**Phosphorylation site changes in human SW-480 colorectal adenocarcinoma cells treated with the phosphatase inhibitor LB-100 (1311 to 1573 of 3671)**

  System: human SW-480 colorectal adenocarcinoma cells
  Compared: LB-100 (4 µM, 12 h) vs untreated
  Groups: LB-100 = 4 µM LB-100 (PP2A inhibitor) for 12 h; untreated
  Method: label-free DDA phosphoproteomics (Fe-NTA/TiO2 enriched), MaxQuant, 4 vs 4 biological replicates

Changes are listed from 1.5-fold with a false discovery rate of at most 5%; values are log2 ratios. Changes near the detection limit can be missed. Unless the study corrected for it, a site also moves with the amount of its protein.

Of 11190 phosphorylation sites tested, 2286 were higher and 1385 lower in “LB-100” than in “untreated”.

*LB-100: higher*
CEBPB S231 (CCAAT/enhancer-binding protein beta) [P17676]: +1.6, 3/3 agree; CEP170B S1040 (Centrosomal protein of 170 kDa protein B) [Q9Y4F5]: +1.6, 4/4 agree; ZNF845 S826 (Zinc finger protein 845) [Q96IR2]: +1.6, 3/3 agree; XRCC6 S306 (X-ray repair cross-complementing protein 6) [P12956]: +1.6, 3/3 agree; HNRNPA3 S14 (Heterogeneous nuclear ribonucleoprotein A3) [P51991]: +1.6, 4/4 agree; MPHOSPH8 S204 (M-phase phosphoprotein 8) [Q99549]: +1.5, 3/3 agree; CHAF1A S329 (Chromatin assembly factor 1 subunit A) [Q13111]: +1.5, 4/4 agree; U2SURP T5 (U2 snRNP-associated SURP motif-containing protein) [O15042]: +1.5, 3/3 agree; GMIP S19 (GEM-interacting protein) [Q9P107]: +1.5, 4/4 agree; LASP1 T104 (LIM and SH3 domain protein 1) [Q14847]: +1.5, 4/4 agree; NUSAP1 T314 (Nucleolar and spindle-associated protein 1) [Q9BXS6]: +1.5, 2/2 agree; UBAP2 S473 (Ubiquitin-associated protein 2) [Q5T6F2]: +1.5, 4/4 agree; DYNC1LI2 S446 (Cytoplasmic dynein 1 light intermediate chain 2) [O43237]: +1.5, 4/4 agree; TNKS1BP1 S1029 (182 kDa tankyrase-1-binding protein) [Q9C0C2]: +1.5, 4/4 agree; DBN1 S272 (Drebrin) [Q16643]: +1.5, 4/4 agree; AHNAK S5720 (Neuroblast differentiation-associated protein AHNAK) [Q09666]: +1.5, 4/4 agree; PDS5B S1140 (Sister chromatid cohesion protein PDS5 homolog B) [Q9NTI5]: +1.5, 4/4 agree; NCOA7 T358 (Nuclear receptor coactivator 7) [Q8NI08]: +1.5, 4/4 agree; RSL1D1 S396 (Ribosomal L1 domain-containing protein 1) [O76021]: +1.5, 4/4 agree; NSFL1C S272 (NSFL1 cofactor p47) [Q9UNZ2]: +1.5, 4/4 agree; DENND4C S1225 (DENN domain-containing protein 4C) [Q5VZ89]: +1.5, 4/4 agree; CC2D1A S208 (Coiled-coil and C2 domain-containing protein 1A) [Q6P1N0]: +1.5, 4/4 agree; SPAG9 T226 (C-Jun-amino-terminal kinase-interacting protein 4) [O60271]: +1.5, 4/4 agree; MKI67 T1298 (Proliferation marker protein Ki-67) [P46013]: +1.5, 4/4 agree; TNKS1BP1 S920 (182 kDa tankyrase-1-binding protein) [Q9C0C2]: +1.5, 4/4 agree; NCK1 S85 (SH2/SH3 adapter protein NCK1) [P16333]: +1.5, 4/4 agree; HAUS6 S715 (HAUS augmin-like complex subunit 6) [Q7Z4H7]: +1.5, 4/4 agree; UBAP2L S116 (Ubiquitin-associated protein 2-like) [Q14157]: +1.5, 4/4 agree; CTNNA1 T654 (Catenin alpha-1) [P35221]: +1.5, 4/4 agree; MORC2 T733 (ATPase MORC2) [Q9Y6X9]: +1.5, 4/4 agree.
MPRIP T646 (Myosin phosphatase Rho-interacting protein) [Q6WCQ1]: +1.5, 4/4 agree; VWA7 S461 (von Willebrand factor A domain-containing protein 7) [Q9Y334]: +1.5, 4/4 agree; ZC3H11A S290 (Zinc finger CCCH domain-containing protein 11A) [O75152]: +1.5, 4/4 agree; MKI67 T1923 (Proliferation marker protein Ki-67) [P46013]: +1.5, 4/4 agree; PDLIM5 S111 (PDZ and LIM domain protein 5) [Q96HC4]: +1.5, 4/4 agree; EPS8L2 S240 (Epidermal growth factor receptor kinase substrate 8-like protein 2) [Q9H6S3]: +1.5, 4/4 agree; MEN1 S487 (Menin) [O00255]: +1.5, 3/3 agree; ARHGAP32 S613 (Rho GTPase-activating protein 32) [A7KAX9]: +1.5, 4/4 agree; NOP56 S569 (Nucleolar protein 56) [O00567]: +1.5, 4/4 agree; LRRFIP1 S581 (Leucine-rich repeat flightless-interacting protein 1) [Q32MZ4]: +1.5, 2/2 agree; CDK16 S138 (Cyclin-dependent kinase 16) [Q00536]: +1.5, 4/4 agree; JPT2 S97 (Jupiter microtubule associated homolog 2) [Q9H910]: +1.5, 3/3 agree; PANK3 T293 and/or T296 and/or T298 (Pantothenate kinase 3) [Q9H999]: +1.5, 4/4 agree; ANAPC10 T3 (Anaphase-promoting complex subunit 10) [Q9UM13]: +1.5, 4/4 agree; NOLC1 T607 (Nucleolar and coiled-body phosphoprotein 1) [Q14978]: +1.5, 4/4 agree; CEP170 S1079 (Centrosomal protein of 170 kDa) [Q5SW79]: +1.5, 4/4 agree; TJP1 T354 (Tight junction protein 1) [Q07157]: +1.5, 4/4 agree; NCAPH T49 (Condensin complex subunit 2) [Q15003]: +1.5, 4/4 agree; DIDO1 S523 (Death-inducer obliterator 1) [Q9BTC0]: +1.5, 4/4 agree; SORBS3 S395 (Vinexin) [O60504]: +1.5, 4/4 agree; ZMIZ2 S411 (Zinc finger MIZ domain-containing protein 2) [Q8NF64]: +1.5, 3/3 agree; CBX5 S92 (Chromobox protein homolog 5) [P45973]: +1.5, 4/4 agree; SORBS1 S481 (Sorbin and SH3 domain-containing protein 1) [Q9BX66]: +1.5, 4/4 agree; DIAPH1 S22 (Protein diaphanous homolog 1) [O60610]: +1.5, 4/4 agree; FTSJ3 S599 (pre-rRNA 2'-O-ribose RNA methyltransferase FTSJ3) [Q8IY81]: +1.5, 4/4 agree; MATR3 S14 (Matrin-3) [P43243]: +1.5, 3/3 agree; AKAP12 S612 (A-kinase anchor protein 12) [Q02952]: +1.5, 4/4 agree; MACF1 S7292 (Microtubule-actin cross-linking factor 1, isoforms 1/2/3/4/5) [Q9UPN3]: +1.5, 3/3 agree; WDR11 S208 (WD repeat-containing protein 11) [Q9BZH6]: +1.5, 2/2 agree; SPEN T1826 (Msx2-interacting protein) [Q96T58]: +1.5, 4/4 agree.
TLK2 T78 (Serine/threonine-protein kinase tousled-like 2) [Q86UE8]: +1.5, 4/4 agree; LIMK1 S298 (LIM domain kinase 1) [P53667]: +1.5, 2/2 agree; SH3BP1 S175 (SH3 domain-binding protein 1) [Q9Y3L3]: +1.5, 3/3 agree; LAD1 S64 (Ladinin-1) [O00515]: +1.5, 4/4 agree; NOP56 S591 (Nucleolar protein 56) [O00567]: +1.5, 3/3 agree; MCM4 S31 and/or S32 (DNA replication licensing factor MCM4) [P33991]: +1.5, 4/4 agree; TNKS1BP1 S1666 (182 kDa tankyrase-1-binding protein) [Q9C0C2]: +1.5, 4/4 agree; KMT5A T181 (N-lysine methyltransferase KMT5A) [Q9NQR1]: +1.5, 4/4 agree; SBNO1 S794 (Protein strawberry notch homolog 1) [A3KN83]: +1.5, 4/4 agree; ZNF638 S624 (Zinc finger protein 638) [Q14966]: +1.5, 3/3 agree; ACBD5 S418 (Acyl-CoA-binding domain-containing protein 5) [Q5T8D3]: +1.5, 4/4 agree; ILF3 T592 (Interleukin enhancer-binding factor 3) [Q12906]: +1.5, 4/4 agree; C11orf96 S86 (Uncharacterized protein C11orf96) [Q7Z7L8]: +1.5, 4/4 agree; NCAPD2 T586 (Condensin complex subunit 1) [Q15021]: +1.5, 3/3 agree; CSNK1D T347 (Casein kinase I isoform delta) [P48730]: +1.5, 4/4 agree; ABI2 S216 (Abl interactor 2) [Q9NYB9]: +1.5, 4/4 agree; CDC42BPA S1545 (Serine/threonine-protein kinase MRCK alpha) [Q5VT25]: +1.5, 4/4 agree; EIF4B S192 (Eukaryotic translation initiation factor 4B) [P23588]: +1.5, 4/4 agree; RPL24 S64 (Large ribosomal subunit protein eL24) [P83731]: +1.5, 3/3 agree; TXLNG T102 (Gamma-taxilin) [Q9NUQ3]: +1.5, 4/4 agree; LRRFIP1 S467 (Leucine-rich repeat flightless-interacting protein 1) [Q32MZ4]: +1.5, 4/4 agree; SETMAR S508 (Histone-lysine N-methyltransferase SETMAR) [Q53H47]: +1.5, 4/4 agree; SRRM1 S478 (Serine/arginine repetitive matrix protein 1) [Q8IYB3]: +1.5, 4/4 agree; PRDX1 S181 (Peroxiredoxin-1) [Q06830]: +1.5, 4/4 agree; ANLN S419 (Anillin) [Q9NQW6]: +1.5, 3/3 agree; EIF4B S418 (Eukaryotic translation initiation factor 4B) [P23588]: +1.5, 4/4 agree; NFXL1 S50 (NF-X1-type zinc finger protein NFXL1) [Q6ZNB6]: +1.5, 4/4 agree; ZC3HAV1L S257 (Zinc finger CCCH-type antiviral protein 1-like) [Q96H79]: +1.5, 4/4 agree; MAP3K7 S389 (Mitogen-activated protein kinase kinase kinase 7) [O43318]: +1.5, 4/4 agree; LRRC20 S175 (Leucine-rich repeat-containing protein 20) [Q8TCA0]: +1.5, 4/4 agree.
CEP170B S1179 (Centrosomal protein of 170 kDa protein B) [Q9Y4F5]: +1.5, 4/4 agree; RETREG3 S26 (Reticulophagy regulator 3) [Q86VR2]: +1.5, 4/4 agree; MKI67 S1689 (Proliferation marker protein Ki-67) [P46013]: +1.5, 4/4 agree; CBLL1 S201 (E3 ubiquitin-protein ligase Hakai) [Q75N03]: +1.5, 3/3 agree; MKI67 S296 (Proliferation marker protein Ki-67) [P46013]: +1.5, 4/4 agree; RPS6KA3 S715 (Ribosomal protein S6 kinase alpha-3) [P51812]: +1.5, 4/4 agree; PHLDA3 S119 (Pleckstrin homology-like domain family A member 3) [Q9Y5J5]: +1.5, 4/4 agree; MAP3K2 S153 (Mitogen-activated protein kinase kinase kinase 2) [Q9Y2U5]: +1.5, 4/4 agree; ORC1 T375 (Origin recognition complex subunit 1) [Q13415]: +1.5, 3/3 agree; FHIP1B S859 (FHF complex subunit HOOK-interacting protein 1B) [Q8N612]: +1.5, 4/4 agree; CDK17 S180 (Cyclin-dependent kinase 17) [Q00537]: +1.5, 3/3 agree; CENPF T3081 (Centromere protein F) [P49454]: +1.5, 3/3 agree; NELFE S51 (Negative elongation factor E) [P18615]: +1.5, 4/4 agree; PARP4 S1722 (Protein mono-ADP-ribosyltransferase PARP4) [Q9UKK3]: +1.5, 4/4 agree; HMGXB4 Y65 and/or T69 and/or T71 (HMG domain-containing protein 4) [Q9UGU5]: +1.5, 4/4 agree; EPPK1 S2508 (Epiplakin) [P58107]: +1.5, 3/3 agree; PRRC2B S1224 (Protein PRRC2B) [Q5JSZ5]: +1.5, 4/4 agree; HERC1 S2422 (Probable E3 ubiquitin-protein ligase HERC1) [Q15751]: +1.5, 4/4 agree; CDK17 S137 (Cyclin-dependent kinase 17) [Q00537]: +1.5, 4/4 agree; OSBPL3 S425 (Oxysterol-binding protein-related protein 3) [Q9H4L5]: +1.5, 4/4 agree; LAD1 S121 (Ladinin-1) [O00515]: +1.5, 4/4 agree; USP14 T235 (Ubiquitin carboxyl-terminal hydrolase 14) [P54578]: +1.5, 3/3 agree; PKP2 S71 (Plakophilin-2) [Q99959]: +1.5, 4/4 agree; CAVIN3 T205 (Caveolae-associated protein 3) [Q969G5]: +1.5, 4/4 agree; PLEKHA3 S211 (Pleckstrin homology domain-containing family A member 3) [Q9HB20]: +1.5, 4/4 agree; TTK S281 (Dual specificity protein kinase TTK) [P33981]: +1.5, 4/4 agree; ADD3 S64 (Gamma-adducin) [Q9UEY8]: +1.5, 4/4 agree; FGD5 S552 (FYVE, RhoGEF and PH domain-containing protein 5) [Q6ZNL6]: +1.5, 3/3 agree; HDGFL2 S454 (Hepatoma-derived growth factor-related protein 2) [Q7Z4V5]: +1.5, 4/4 agree; MAP7 S165 (Ensconsin) [Q14244]: +1.5, 4/4 agree.
TBC1D2 S436 (TBC1 domain family member 2A) [Q9BYX2]: +1.5, 4/4 agree; TP53 S15 (Cellular tumor antigen p53) [P04637]: +1.5, 4/4 agree; LRRFIP1 S16 (Leucine-rich repeat flightless-interacting protein 1) [Q32MZ4]: +1.5, 4/4 agree; HUWE1 S1368 (E3 ubiquitin-protein ligase HUWE1) [Q7Z6Z7]: +1.5, 4/4 agree; USP8 S434 (Ubiquitin carboxyl-terminal hydrolase 8) [P40818]: +1.5, 4/4 agree; ANLN T320 (Anillin) [Q9NQW6]: +1.5, 4/4 agree; ARHGDIA S24 (Rho GDP-dissociation inhibitor 1) [P52565]: +1.4, 4/4 agree; CKAP2 T579 (Cytoskeleton-associated protein 2) [Q8WWK9]: +1.4, 4/4 agree; LARP1 T649 (La-related protein 1) [Q6PKG0]: +1.4, 4/4 agree; OSBPL10 S223 (Oxysterol-binding protein-related protein 10) [Q9BXB5]: +1.4, 4/4 agree; CKAP2 S534 (Cytoskeleton-associated protein 2) [Q8WWK9]: +1.4, 4/4 agree; USP36 S825 (Ubiquitin carboxyl-terminal hydrolase 36) [Q9P275]: +1.4, 4/4 agree.

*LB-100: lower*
NUP214 S430 (Nuclear pore complex protein Nup214) [P35658]: -0.8, 4/4 agree; THOC2 S1393 (THO complex subunit 2) [Q8NI27]: -0.8, 4/4 agree; MSL1 T386 (Male-specific lethal 1 homolog) [Q68DK7]: -0.8, 4/4 agree; BRD1 S1055 (Bromodomain-containing protein 1) [O95696]: -0.8, 4/4 agree; ZNF318 S136 (Zinc finger protein 318) [Q5VUA4]: -0.8, 4/4 agree; QSER1 S1230 and/or S1231 (Glutamine and serine-rich protein 1) [Q2KHR3]: -0.8, 4/4 agree; USP42 S1133 (Ubiquitin carboxyl-terminal hydrolase 42) [Q9H9J4]: -0.8, 4/4 agree; CUX1 S1237 (Homeobox protein cut-like 1) [P39880]: -0.8, 4/4 agree; EMSY S209 (BRCA2-interacting transcriptional repressor EMSY) [Q7Z589]: -0.8, 4/4 agree; GPSM2 S408 (G-protein-signaling modulator 2) [P81274]: -0.8, 4/4 agree; APLP2 S213 and/or Y233 (Amyloid beta precursor like protein 2) [Q06481]: -0.8, 2/2 agree.
PABPN1 S150 (Polyadenylate-binding protein 2) [Q86U42]: -0.8, 4/4 agree; PRRC2B S853 (Protein PRRC2B) [Q5JSZ5]: -0.8, 4/4 agree; DOT1L S297 (Histone-lysine N-methyltransferase, H3 lysine-79 specific) [Q8TEK3]: -0.8, 2/2 agree; ATRX S1352 (Transcriptional regulator ATRX) [P46100]: -0.8, 4/4 agree; MECP2 S229 (Methyl-CpG-binding protein 2) [P51608]: -0.8, 4/4 agree; MED1 S1479 and/or S1482 (Mediator of RNA polymerase II transcription subunit 1) [Q15648]: -0.8, 4/4 agree; KIF4A S815 (Chromosome-associated kinesin KIF4A) [O95239]: -0.8, 4/4 agree; SRSF1 S199 (Serine/arginine-rich splicing factor 1) [Q07955]: -0.8, 4/4 agree; FAM171A1 S525 (Protein FAM171A1) [Q5VUB5]: -0.8, 4/4 agree; RBM15B S267 (Putative RNA-binding protein 15B) [Q8NDT2]: -0.8, 4/4 agree; MPHOSPH8 S51 (M-phase phosphoprotein 8) [Q99549]: -0.8, 4/4 agree.
PALB2 S660 (Partner and localizer of BRCA2) [Q86YC2]: -0.8, 4/4 agree; FBXO38 S724 (F-box only protein 38) [Q6PIJ6]: -0.8, 3/3 agree; ABCC5 S509 (ATP-binding cassette sub-family C member 5) [O15440]: -0.8, 3/3 agree; PHF2 S625 (Lysine-specific demethylase PHF2) [O75151]: -0.8, 4/4 agree; TLE3 S267 (Transducin-like enhancer protein 3) [Q04726]: -0.8, 4/4 agree; PAF1 S456 and/or S460 and/or S466 (RNA polymerase II-associated factor 1 homolog) [Q8N7H5]: -0.8, 2/2 agree; BRCA1 S1342 (Breast cancer type 1 susceptibility protein) [P38398]: -0.8, 4/4 agree; TK1 S13 (Thymidine kinase, cytosolic) [P04183]: -0.8, 2/2 agree; PDZD2 S850 (PDZ domain-containing protein 2) [O15018]: -0.8, 4/4 agree; KALRN T1913 (Kalirin) [O60229]: -0.8, 3/3 agree; ADAM19 T779 (Disintegrin and metalloproteinase domain-containing protein 19) [Q9H013]: -0.8, 4/4 agree.
SDAD1 S585 (Protein SDA1 homolog) [Q9NVU7]: -0.8, 4/4 agree; CCDC86 S80 (Coiled-coil domain-containing protein 86) [Q9H6F5]: -0.8, 4/4 agree; H3-3A/H3-4 T81 (Histone H3.3) [P84243]: -0.8, 4/4 agree; CHERP S815 (Calcium homeostasis endoplasmic reticulum protein) [Q8IWX8]: -0.8, 4/4 agree; WBP11 S361 and/or S364 (WW domain-binding protein 11) [Q9Y2W2]: -0.8, 3/3 agree; PCM1 S644 (Pericentriolar material 1 protein) [Q15154]: -0.8, 3/3 agree; ZC3H13 T134 (Zinc finger CCCH domain-containing protein 13) [Q5T200]: -0.8, 3/3 agree; SRSF10 S129 (Serine/arginine-rich splicing factor 10) [O75494]: -0.8, 4/4 agree; NOP2 T185 (28S rRNA (cytosine(4447)-C(5))-methyltransferase) [P46087]: -0.8, 4/4 agree; WDR62 S1144 (WD repeat-containing protein 62) [O43379]: -0.8, 3/3 agree; SLX4IP S396 (Protein SLX4IP) [Q5VYV7]: -0.8, 4/4 agree.
SRPK1 S51 (SRSF protein kinase 1) [Q96SB4]: -0.8, 4/4 agree; CHAF1B S538 (Chromatin assembly factor 1 subunit B) [Q13112]: -0.8, 4/4 agree; VRK3 S59 (Serine/threonine-protein kinase VRK3) [Q8IV63]: -0.8, 4/4 agree; PITX1 S46 and/or S48 (Pituitary homeobox 1) [P78337]: -0.8, 3/3 agree; SF3A1 S359 (Splicing factor 3A subunit 1) [Q15459]: -0.8, 4/4 agree; SRRM2 S1502 (Serine/arginine repetitive matrix protein 2) [Q9UQ35]: -0.8, 4/4 agree; BUD13 S248 (BUD13 homolog) [Q9BRD0]: -0.8, 4/4 agree; MTBP S639 (Mdm2-binding protein) [Q96DY7]: -0.8, 4/4 agree; NACC1 S145 (Nucleus accumbens-associated protein 1) [Q96RE7]: -0.8, 4/4 agree; ANKRD26 S631 (Ankyrin repeat domain-containing protein 26) [Q9UPS8]: -0.8, 4/4 agree; ZMYND8 S444 (MYND-type zinc finger-containing chromatin reader ZMYND8) [Q9ULU4]: -0.8, 4/4 agree.
ZMYND8 S737 (MYND-type zinc finger-containing chromatin reader ZMYND8) [Q9ULU4]: -0.8, 4/4 agree; RBM5 S624 (RNA-binding protein 5) [P52756]: -0.8, 3/3 agree; LMO7 S276 (LIM domain only protein 7) [Q8WWI1]: -0.8, 4/4 agree; BCL7C S126 (B-cell CLL/lymphoma 7 protein family member C) [Q8WUZ0]: -0.8, 4/4 agree; TP53BP1 S500 (TP53-binding protein 1) [Q12888]: -0.8, 4/4 agree; THRAP3 S264 (Thyroid hormone receptor-associated protein 3) [Q9Y2W1]: -0.8, 3/3 agree; SCAF1 S498 (Splicing factor, arginine/serine-rich 19) [Q9H7N4]: -0.8, 4/4 agree; CTNNBL1 S545 (Beta-catenin-like protein 1) [Q8WYA6]: -0.8, 4/4 agree; CDK12 S323 (Cyclin-dependent kinase 12) [Q9NYV4]: -0.8, 4/4 agree; ZC3H13 S845 and/or S848 and/or S853 (Zinc finger CCCH domain-containing protein 13) [Q5T200]: -0.8, 4/4 agree; EED S34 (Polycomb protein EED) [O75530]: -0.8, 4/4 agree.
BRD3 S263 (Bromodomain-containing protein 3) [Q15059]: -0.8, 4/4 agree; KMT2A S2391 and/or S2392 (Histone-lysine N-methyltransferase 2A) [Q03164]: -0.8, 4/4 agree; OSBPL11 S181 (Oxysterol-binding protein-related protein 11) [Q9BXB4]: -0.8, 3/3 agree; EFNB3 S274 (Ephrin-B3) [Q15768]: -0.8, 4/4 agree; ORC1 S199 (Origin recognition complex subunit 1) [Q13415]: -0.8, 2/2 agree; MELK S529 (Maternal embryonic leucine zipper kinase) [Q14680]: -0.8, 4/4 agree; NSRP1 S293 (Nuclear speckle splicing regulatory protein 1) [Q9H0G5]: -0.8, 3/3 agree; PRPF3 S619 (U4/U6 small nuclear ribonucleoprotein Prp3) [O43395]: -0.8, 4/4 agree; KANK2 S375 (KN motif and ankyrin repeat domain-containing protein 2) [Q63ZY3]: -0.8, 4/4 agree; TJP2 S413 (Tight junction protein 2) [Q9UDY2]: -0.8, 3/3 agree; PCM1 T530 (Pericentriolar material 1 protein) [Q15154]: -0.8, 4/4 agree.
NSD1 S2369 (Histone-lysine N-methyltransferase, H3 lysine-36 specific) [Q96L73]: -0.8, 4/4 agree; BCOR S1139 (BCL-6 corepressor) [Q6W2J9]: -0.8, 2/2 agree; LEO1 S277 (RNA polymerase-associated protein LEO1) [Q8WVC0]: -0.8, 4/4 agree; HTATSF1 S624 (17S U2 SnRNP complex component HTATSF1) [O43719]: -0.8, 4/4 agree; FARP1 S889 (FERM, ARHGEF and pleckstrin domain-containing protein 1) [Q9Y4F1]: -0.8, 4/4 agree; SCAF1 S500 (Splicing factor, arginine/serine-rich 19) [Q9H7N4]: -0.8, 4/4 agree; IWS1 S84 (Protein IWS1 homolog) [Q96ST2]: -0.8, 4/4 agree; MATR3 S766 (Matrin-3) [P43243]: -0.8, 4/4 agree; MLLT6 S382 (Protein AF-17) [P55198]: -0.8, 4/4 agree; MIDEAS S923 (Mitotic deacetylase-associated SANT domain protein) [Q6PJG2]: -0.8, 3/3 agree; KDM5A T1343 and/or S1345 (Lysine-specific demethylase 5A) [P29375]: -0.8, 4/4 agree.
EZH2 S380 (Histone-lysine N-methyltransferase EZH2) [Q15910]: -0.8, 4/4 agree; HTATSF1 S453 (17S U2 SnRNP complex component HTATSF1) [O43719]: -0.8, 4/4 agree; RBM12B S710 (RNA-binding protein 12B) [Q8IXT5]: -0.8, 4/4 agree; PHF3 S125 (PHD finger protein 3) [Q92576]: -0.8, 4/4 agree; SRRM2 S1497 (Serine/arginine repetitive matrix protein 2) [Q9UQ35]: -0.8, 4/4 agree; ARHGAP45 S569 (Rho GTPase-activating protein 45) [Q92619]: -0.8, 3/3 agree; PSIP1 S273 (PC4 and SFRS1-interacting protein) [O75475]: -0.8, 4/4 agree; MED1 T1051 (Mediator of RNA polymerase II transcription subunit 1) [Q15648]: -0.8, 4/4 agree; ATRX S729 (Transcriptional regulator ATRX) [P46100]: -0.8, 3/3 agree; CCDC86 S58 (Coiled-coil domain-containing protein 86) [Q9H6F5]: -0.8, 4/4 agree; ZKSCAN8 S12 (Zinc finger protein with KRAB and SCAN domains 8) [Q15776]: -0.8, 3/3 agree.
ZSCAN29 S153 (Zinc finger and SCAN domain-containing protein 29) [Q8IWY8]: -0.8, 3/3 agree; CHD7 S1874 (Chromodomain-helicase-DNA-binding protein 7) [Q9P2D1]: -0.8, 4/4 agree; ZNF768 S139 (Zinc finger protein 768) [Q9H5H4]: -0.8, 4/4 agree; MORC2 S777 and/or S779 (ATPase MORC2) [Q9Y6X9]: -0.8, 3/3 agree; SCAF1 S965 (Splicing factor, arginine/serine-rich 19) [Q9H7N4]: -0.8, 4/4 agree; DOT1L S374 (Histone-lysine N-methyltransferase, H3 lysine-79 specific) [Q8TEK3]: -0.8, 4/4 agree; SRCAP S3148 (Helicase SRCAP) [Q6ZRS2]: -0.8, 4/4 agree; ZZZ3 S82 (ZZ-type zinc finger-containing protein 3) [Q8IYH5]: -0.8, 4/4 agree; INF2 T1179 (Inverted formin-2) [Q27J81]: -0.8, 4/4 agree; ARID4A S864 (AT-rich interactive domain-containing protein 4A) [P29374]: -0.8, 4/4 agree; NASP S244 (Nuclear autoantigenic sperm protein) [P49321]: -0.8, 4/4 agree.
SRRM2 S1499 (Serine/arginine repetitive matrix protein 2) [Q9UQ35]: -0.8, 4/4 agree; SETD2 S532 (Histone-lysine N-methyltransferase SETD2) [Q9BYW2]: -0.8, 4/4 agree; LZTS2 S570 (Leucine zipper putative tumor suppressor 2) [Q9BRK4]: -0.8, 3/3 agree; POLA2 S152 (DNA polymerase alpha subunit B) [Q14181]: -0.8, 4/4 agree; EEPD1 S173 (Endonuclease/exonuclease/phosphatase family domain-containing protein 1) [Q7L9B9]: -0.8, 4/4 agree; SRRM2 S1132 (Serine/arginine repetitive matrix protein 2) [Q9UQ35]: -0.8, 4/4 agree; MCC S120 (Colorectal mutant cancer protein) [P23508]: -0.8, 2/2 agree; SRSF2 S212 (Serine/arginine-rich splicing factor 2) [Q01130]: -0.8, 4/4 agree; SNIP1 S35 (Smad nuclear-interacting protein 1) [Q8TAD8]: -0.8, 4/4 agree; NSD2 T110 (Histone-lysine N-methyltransferase NSD2) [O96028]: -0.8, 4/4 agree; PKP2 S151 (Plakophilin-2) [Q99959]: -0.8, 4/4 agree.
KIF26B S1742 (Kinesin-like protein KIF26B) [Q2KJY2]: -0.8, 4/4 agree; NUP210 S1874 (Nuclear pore membrane glycoprotein 210) [Q8TEM1]: -0.8, 4/4 agree; APLP2 S211 (Amyloid beta precursor like protein 2) [Q06481]: -0.8, 3/3 agree; BCLAF1 S228 (Bcl-2-associated transcription factor 1) [Q9NYF8]: -0.8, 3/3 agree; CHERP S817 (Calcium homeostasis endoplasmic reticulum protein) [Q8IWX8]: -0.8, 4/4 agree; PKP4 S221 (Plakophilin-4) [Q99569]: -0.8, 3/3 agree; CCDC9 S390 (Coiled-coil domain-containing protein 9) [Q9Y3X0]: -0.8, 3/3 agree; CCDC86 S69 (Coiled-coil domain-containing protein 86) [Q9H6F5]: -0.8, 4/4 agree; TICRR S599 (Treslin) [Q7Z2Z1]: -0.8, 3/3 agree; SAFB S604 (Scaffold attachment factor B1) [Q15424]: -0.8, 4/4 agree.